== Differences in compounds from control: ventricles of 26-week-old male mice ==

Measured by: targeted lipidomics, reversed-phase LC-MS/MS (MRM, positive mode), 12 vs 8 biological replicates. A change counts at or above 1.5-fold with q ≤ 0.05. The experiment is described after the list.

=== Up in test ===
- PE O-16:0/18:2 — 32-fold, 12/12 agree
- PE O-16:0/20:3 — 18-fold, 12/12 agree
- TG O-54:2 — 17-fold, 12/12 agree
- TG O-54:4 — 17-fold, 12/12 agree
- PC O-34:2 — 14-fold, 12/12 agree
- TG O-52:1 — 13-fold, 12/12 agree
- LPC O-18:0 — 12-fold, 12/12 agree
- PC O-18:0/18:2 — 12-fold, 12/12 agree
- TG O-54:3 — 11-fold, 12/12 agree
- LPC O-16:0 — 11-fold, 12/12 agree
- PC O-16:0/20:3 — 10-fold, 12/12 agree
- SM 37:2;O2 — 10-fold, 12/12 agree
- PC O-32:1 — 9.5-fold, 12/12 agree
- PC O-16:0/16:0 — 9.2-fold, 12/12 agree
- PC O-40:5 — 9.2-fold, 12/12 agree
- TG O-50:2 — 9.1-fold, 12/12 agree
- PE O-18:0/20:4 — 8.2-fold, 12/12 agree
- PE O-18:1/18:2 — 7.1-fold, 12/12 agree
- PC O-18:1/18:2 — 6.7-fold, 12/12 agree
- PC O-32:2 — 6.5-fold, 12/12 agree
- PE O-18:0/22:5 — 6.3-fold, 12/12 agree
- SM 16:1;O2/19:0 — 6-fold, 12/12 agree
- TG O-52:2 — 5.9-fold, 12/12 agree
- PE O-18:0/22:6 — 5.8-fold, 12/12 agree
- TG O-50:1 — 5.6-fold, 12/12 agree
- LPC O-18:1 — 5.4-fold, 12/12 agree
- PE O-16:0/22:4 — 5.2-fold, 12/12 agree
- PC O-18:1/18:1 — 4.9-fold, 12/12 agree
- PC O-18:0/18:1 — 4.8-fold, 12/12 agree
- PC O-18:0/20:4 — 4.6-fold, 12/12 agree
- PE O-38:5 — 4.5-fold, 12/12 agree
- PE P-16:0/18:3 — 4.3-fold, 12/12 agree
- PE O-16:0/22:6 — 4.3-fold, 12/12 agree
- PE O-16:0/20:4 — 4.3-fold, 12/12 agree
- PE O-34:1 — 4.2-fold, 12/12 agree
- TG O-52:0 — 4-fold, 12/12 agree
- PC O-34:1 — 3.7-fold, 12/12 agree
- PC O-38:5 — 3.4-fold, 12/12 agree
- PE P-16:0/18:1 — 3.3-fold, 12/12 agree
- PE P-16:0/18:2 — 3.3-fold, 12/12 agree
- PC P-18:0/22:5 — 3.2-fold, 12/12 agree
- PE P-18:0/18:2 — 3-fold, 12/12 agree
- PC O-16:0/20:4 — 2.9-fold, 12/12 agree
- PE P-18:0/18:3 — 2.9-fold, 12/12 agree
- PC O-18:0/22:6 — 2.8-fold, 12/12 agree
- PE O-36:5 — 2.6-fold, 12/12 agree
- PC O-42:5 — 2.6-fold, 12/12 agree
- PC O-36:5 — 2.5-fold, 12/12 agree
- LPC O-20:0 — 2.5-fold, 12/12 agree
- PE O-18:1/22:6 — 2.5-fold, 12/12 agree
- PC O-34:4 — 2.3-fold, 12/12 agree
- PE P-18:0/18:1 — 2.3-fold, 12/12 agree
- PC O-42:6 — 2.3-fold, 12/12 agree
- SM 18:2;O2/17:0 — 2.3-fold, 12/12 agree
- LPC P-18:0 — 2.2-fold, 12/12 agree
- PC O-16:0/22:6 — 2.2-fold, 12/12 agree
- PC P-18:0/20:4 — 2.1-fold, 12/12 agree
- PE P-18:0/20:3 — 2-fold, 12/12 agree
- PE P-18:0/22:6 — 2-fold, 12/12 agree
- PC O-16:0/18:0 — 2-fold, 12/12 agree
- LPE P-18:0 — 1.9-fold, 12/12 agree
- PE P-18:0/20:4 — 1.9-fold, 12/12 agree
- PC P-16:0/16:1 — 1.9-fold, 12/12 agree
- PC P-16:0/20:4 — 1.9-fold, 12/12 agree
- PC P-18:0/18:2 — 1.9-fold, 12/12 agree
- PC O-40:7 — 1.9-fold, 12/12 agree
- PC P-38:5 — 1.8-fold, 12/12 agree
- PC P-16:0/20:5 — 1.8-fold, 12/12 agree
- LPC 20:5 — 1.7-fold, 11/12 agree
- LPC O-22:1 — 1.7-fold, 11/12 agree
- PE P-18:1/18:1 — 1.7-fold, 12/12 agree
- PC O-44:6 — 1.7-fold, 10/12 agree
- PC P-16:0/18:2 — 1.7-fold, 12/12 agree
- PI 17:0_18:1 — 1.7-fold, 12/12 agree
- PC P-16:0/18:1 — 1.7-fold, 12/12 agree
- GM3 18:1;O2/16:0 — 1.6-fold, 12/12 agree
- PE P-18:0/22:5 — 1.6-fold, 12/12 agree
- PI 38:6 — 1.6-fold, 11/12 agree
- PE P-16:0/22:6 — 1.6-fold, 11/12 agree
- LPE P-16:0 — 1.6-fold, 12/12 agree
- PE P-16:0/20:4 — 1.6-fold, 12/12 agree
- PE P-18:0/20:5 — 1.6-fold, 12/12 agree
- LPC P-16:0 — 1.6-fold, 12/12 agree
- PC P-36:3 — 1.6-fold, 12/12 agree
- LPE 18:2 — 1.5-fold, 11/12 agree
- PI 16:0_16:1 — 1.5-fold, 11/12 agree
- LPC 20:3 — 1.5-fold, 12/12 agree
- SM 18:2;O2/23:0 — 1.5-fold, 12/12 agree

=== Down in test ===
- TG 54:4 — 3.4-fold, 12/12 agree
- TG 54:5 — 3.2-fold, 12/12 agree
- TG 54:3 — 3-fold, 12/12 agree
- TG 52:4 — 2.7-fold, 12/12 agree
- TG 52:3 — 2.7-fold, 12/12 agree
- TG 54:6 — 2.6-fold, 12/12 agree
- TG 52:2 — 2.5-fold, 12/12 agree
- PE P-20:0/20:4 — 2.4-fold, 12/12 agree
- TG 54:2 — 2.3-fold, 12/12 agree
- PE P-20:0/22:6 — 2-fold, 12/12 agree
- TG 52:1 — 2-fold, 12/12 agree
- TG 53:2 — 1.9-fold, 12/12 agree
- TG 56:6 — 1.9-fold, 12/12 agree
- PC 42:4 — 1.9-fold, 12/12 agree
- TG 50:4 — 1.8-fold, 12/12 agree
- LPC 22:1 — 1.8-fold, 11/12 agree
- PE P-20:0/18:2 — 1.8-fold, 12/12 agree
- TG 50:1 — 1.8-fold, 12/12 agree
- PC 44:4 — 1.8-fold, 12/12 agree
- DG 18:1_18:2 — 1.8-fold, 12/12 agree
- PE P-20:0/18:1 — 1.8-fold, 12/12 agree
- PC 42:5 — 1.8-fold, 12/12 agree
- PC 44:5 — 1.7-fold, 12/12 agree
- PC 42:3 — 1.7-fold, 12/12 agree
- TG 50:3 — 1.7-fold, 12/12 agree
- TG 56:7 — 1.7-fold, 11/12 agree
- PC 42:2 — 1.7-fold, 12/12 agree
- DG 18:1_18:1 — 1.7-fold, 11/12 agree
- PE P-18:1/22:4 — 1.7-fold, 12/12 agree
- TG 54:1 — 1.6-fold, 12/12 agree
- TG 50:2 — 1.6-fold, 12/12 agree
- PC 42:7 — 1.6-fold, 12/12 agree
- PE P-20:1/20:4 — 1.6-fold, 12/12 agree
- DG 18:2_18:2 — 1.6-fold, 12/12 agree
- TG 56:9 — 1.5-fold, 11/12 agree
- DG 16:0_18:1 — 1.5-fold, 12/12 agree
- PC 42:8 — 1.5-fold, 12/12 agree

What differed: alkylglycerol diet vs standard chow, in dilated cardiomyopathy. Male mice carrying a cardiac-specific transgene that causes dilated cardiomyopathy were kept on chow with or without 1.5% alkylglycerols for 16 weeks, from 10 weeks of age. Alkylglycerols carry a fatty alcohol ether-bonded to glycerol and are used as precursors for plasmalogen synthesis. The supplement was tested as a way to restore plasmalogens, which had previously been reported to fall in cardiomyopathy. Ventricular lipids were measured by targeted LC-MS/MS.

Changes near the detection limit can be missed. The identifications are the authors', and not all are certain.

The largest increases are alkyl ether lipids, led by PE O-16:0/18:2 and PE O-16:0/20:3, along with alkyl triglycerides and alkyl lysophosphatidylcholines. Among plasmalogens, those with 16:0 or 18:0 ether chains such as PE P-16:0/18:1 and PE P-18:0/22:6 rise, while 20:0-chain plasmalogens such as PE P-20:0/20:4 fall. Conventional (non-ether) triglycerides and very-long-chain phosphatidylcholines (PC 42:x, 44:x) are lower.